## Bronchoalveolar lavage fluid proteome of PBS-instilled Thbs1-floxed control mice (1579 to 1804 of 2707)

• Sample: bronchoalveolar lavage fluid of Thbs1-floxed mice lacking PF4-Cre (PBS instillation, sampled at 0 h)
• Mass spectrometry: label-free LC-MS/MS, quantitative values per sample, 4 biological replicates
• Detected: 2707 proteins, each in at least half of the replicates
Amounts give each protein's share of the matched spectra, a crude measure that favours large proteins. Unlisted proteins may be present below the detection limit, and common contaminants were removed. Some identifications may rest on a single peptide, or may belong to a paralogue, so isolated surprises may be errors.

1579. Tom1: 79 ppm, found in 3 of 4
1580. Baiap2l1: 79 ppm
1581. Ctso: 79 ppm
1582. Stk4: 79 ppm, found in 3 of 4
1583. Vps13c: 79 ppm, found in 3 of 4
1584. Agfg1: 79 ppm, found in 3 of 4
1585. Eif1ax: 79 ppm
1586. Eif3f: 79 ppm
1587. Sdhb: 79 ppm
1588. Il6st: 79 ppm
1589. Ppp6r3: 79 ppm, found in 3 of 4
1590. Hnrnpc: 79 ppm
1591. Cpt1a: 79 ppm
1592. Bclaf1: 79 ppm, found in 3 of 4
1593. Slc25a10: 79 ppm, found in 3 of 4
1594. Tpk1: 79 ppm
1595. Tppp: 79 ppm, found in 3 of 4
1596. Hk2: 79 ppm, found in 2 of 4
1597. Mup3: 65 ppm, found in 2 of 4
1598. Zc3h18: 64 ppm
1599. Ighv1-62-3: 64 ppm
1600. Nectin3: 64 ppm, found in 3 of 4
1601. Myg1: 64 ppm
1602. Aarsd1: 64 ppm
1603. Atp8a1: 64 ppm
1604. Nono: 64 ppm
1605. Impdh2: 64 ppm
1606. Slc39a4: 64 ppm
1607. Cmas: 64 ppm
1608. Drg2: 64 ppm
1609. Dnajb6: 64 ppm
1610. Mettl26: 64 ppm
1611. Mat2b: 64 ppm
1612. Ap1m1: 64 ppm
1613. Wasf2: 64 ppm
1614. Grn: 64 ppm, found in 3 of 4
1615. Rtn3: 64 ppm
1616. P03977 – Ig kappa chain V-III region 50S10.1: 64 ppm, found in 3 of 4
1617. Ewsr1: 64 ppm
1618. Srsf7: 64 ppm
1619. Psmd9: 64 ppm
1620. Srsf6: 64 ppm
1621. Cpt2: 64 ppm
1622. Acy1: 64 ppm
1623. Plod1: 64 ppm
1624. Crocc2: 64 ppm, found in 3 of 4
1625. Nomo1: 64 ppm
1626. Dis3l2: 64 ppm, found in 3 of 4
1627. Acap2: 64 ppm
1628. Abraxas2: 64 ppm
1629. Col6a2: 64 ppm
1630. Twf2: 64 ppm
1631. Mogs: 64 ppm
1632. Fuca1: 64 ppm
1633. Nap1l1: 64 ppm
1634. Lypla2: 64 ppm
1635. Mxra8: 64 ppm
1636. Ak2: 64 ppm
1637. Cnbp: 64 ppm
1638. Lancl1: 64 ppm
1639. Vav1: 64 ppm
1640. Carhsp1: 64 ppm, found in 3 of 4
1641. Akt1: 64 ppm
1642. Arpin: 64 ppm
1643. Col1a1: 64 ppm
1644. Ppa2: 64 ppm
1645. Rbmxl1: 64 ppm
1646. Snap29: 64 ppm
1647. Hibadh: 64 ppm
1648. Nudt5: 64 ppm
1649. Zc2hc1a: 64 ppm
1650. Eloc: 64 ppm
1651. Bzw2: 64 ppm
1652. Cd55: 64 ppm
1653. Septin11: 64 ppm
1654. Bag6: 64 ppm
1655. Ubqln2: 64 ppm
1656. Ift172: 64 ppm
1657. Crp: 64 ppm, found in 3 of 4
1658. Tm9sf3: 64 ppm
1659. Lancl2: 64 ppm
1660. Pik3r1: 64 ppm
1661. Adprs: 64 ppm
1662. Mmp8: 64 ppm, found in 3 of 4
1663. P01786 – Ig heavy chain V region MOPC 47A: 64 ppm
1664. Pithd1: 64 ppm
1665. Stmn1: 64 ppm
1666. Rpl32: 64 ppm
1667. Rela: 64 ppm
1668. Esam: 64 ppm
1669. S100a13: 64 ppm, found in 3 of 4
1670. Memo1: 64 ppm
1671. Igbp1: 64 ppm, found in 3 of 4
1672. Nisch: 63 ppm, found in 3 of 4
1673. Pgls: 63 ppm
1674. Clic3: 63 ppm
1675. Epb42: 63 ppm, found in 3 of 4
1676. Dbt: 63 ppm, found in 3 of 4
1677. Crk: 63 ppm
1678. Dhx9: 63 ppm
1679. Eif1: 63 ppm
1680. Reep5: 63 ppm
1681. Dbi: 63 ppm, found in 3 of 4
1682. Psmd7: 63 ppm
1683. Rtn4: 63 ppm
1684. Pycard: 63 ppm
1685. Mrc2: 63 ppm
1686. Tgoln1: 63 ppm, found in 3 of 4
1687. Osbpl6: 63 ppm, found in 3 of 4
1688. Ppp1r2: 63 ppm, found in 3 of 4
1689. Add1: 63 ppm
1690. C1qc: 63 ppm
1691. Rnf114: 63 ppm
1692. Arhgef16: 63 ppm
1693. Pdap1: 63 ppm
1694. Gstt2: 63 ppm
1695. Ddx6: 63 ppm
1696. Srrt: 63 ppm
1697. Dhrs7: 63 ppm
1698. Arl8b: 63 ppm, found in 3 of 4
1699. Rplp0: 63 ppm
1700. Stk24: 63 ppm
1701. Cldn18: 63 ppm
1702. Rbm8a: 63 ppm
1703. Cox4i1: 63 ppm
1704. Srp14: 63 ppm
1705. Rbm14: 63 ppm
1706. Srm: 63 ppm
1707. Serpinh1: 63 ppm
1708. Ndufa9: 63 ppm
1709. Magt1: 63 ppm
1710. Cfap52: 63 ppm
1711. Suox: 63 ppm
1712. Ptp4a2: 63 ppm
1713. Gak: 63 ppm, found in 3 of 4
1714. Gm12695: 63 ppm
1715. Spcs2: 63 ppm
1716. Wasl: 63 ppm
1717. Fmnl1: 63 ppm
1718. Sult1b1: 63 ppm
1719. Cpped1: 63 ppm
1720. Cnp: 63 ppm
1721. Ifi35: 63 ppm
1722. Ctsl: 63 ppm, found in 3 of 4
1723. Tmco1: 63 ppm
1724. Hnrnpa0: 63 ppm
1725. Sec61b: 63 ppm
1726. Naga: 63 ppm, found in 3 of 4
1727. Dip2b: 63 ppm
1728. Faim: 63 ppm, found in 3 of 4
1729. Sub1: 63 ppm
1730. Dpp7: 63 ppm
1731. Cd93: 63 ppm
1732. Cyc1: 63 ppm, found in 3 of 4
1733. Muc4: 63 ppm
1734. Pcna: 63 ppm
1735. Hacd3: 63 ppm
1736. Trim25: 63 ppm
1737. Fmo1: 63 ppm
1738. Cyp39a1: 63 ppm
1739. Minpp1: 63 ppm
1740. Pcnp: 63 ppm
1741. Serpine1: 63 ppm
1742. Ncf2: 63 ppm
1743. Jchain: 63 ppm
1744. Ap3b1: 63 ppm
1745. Trappc5: 63 ppm
1746. Myo1e: 63 ppm
1747. Olfml3: 63 ppm
1748. P01636 – Ig kappa chain V-V region MOPC 149: 63 ppm, found in 3 of 4
1749. Ca6: 63 ppm
1750. P01666 – Ig kappa chain V-III region PC 7183: 63 ppm, found in 3 of 4
1751. P01806 – Ig heavy chain V region 441: 63 ppm
1752. Engase: 63 ppm
1753. Trim28: 63 ppm
1754. Kyat3: 63 ppm, found in 3 of 4
1755. Ccdc25: 63 ppm
1756. Hcls1: 63 ppm
1757. Cul3: 63 ppm
1758. Plcg2: 63 ppm, found in 3 of 4
1759. Nptn: 63 ppm
1760. Lonp1: 63 ppm
1761. Gsk3a: 63 ppm, found in 3 of 4
1762. Cbx3: 63 ppm
1763. Gaa: 63 ppm
1764. Tiprl: 63 ppm, found in 3 of 4
1765. Rpl29: 63 ppm
1766. Sec23ip: 63 ppm
1767. Creg1: 63 ppm
1768. Tsn: 63 ppm, found in 3 of 4
1769. Paox: 63 ppm
1770. Tmem33: 63 ppm
1771. Il16: 63 ppm
1772. Dnase1: 63 ppm
1773. Ech1: 63 ppm
1774. Vapb: 63 ppm
1775. Dhrs7b: 63 ppm
1776. Pycr3: 63 ppm
1777. Ca4: 63 ppm
1778. Hmga1: 63 ppm, found in 3 of 4
1779. Psmd8: 63 ppm
1780. Ndufv1: 63 ppm, found in 3 of 4
1781. Rps10: 63 ppm
1782. Mtdh: 63 ppm
1783. Khk: 63 ppm
1784. P01680 – Ig kappa chain V-IV region S107B: 63 ppm, found in 3 of 4
1785. Dhrs1: 63 ppm
1786. Kyat1: 63 ppm, found in 3 of 4
1787. Serpina7: 63 ppm, found in 3 of 4
1788. Macrod1: 63 ppm, found in 3 of 4
1789. Ddx27: 63 ppm, found in 3 of 4
1790. Prune1: 63 ppm, found in 3 of 4
1791. Ythdf3: 63 ppm, found in 3 of 4
1792. Napg: 63 ppm
1793. Pfkfb4: 63 ppm, found in 3 of 4
1794. Asns: 63 ppm, found in 3 of 4
1795. Comt: 63 ppm
1796. Dcaf8: 63 ppm, found in 3 of 4
1797. Dhfr: 63 ppm
1798. Ccdc6: 63 ppm
1799. Stim1: 63 ppm
1800. Kpna3: 63 ppm
1801. Epb41l1: 63 ppm, found in 3 of 4
1802. Larp1: 63 ppm
1803. Xpo5: 63 ppm
1804. Ate1: 63 ppm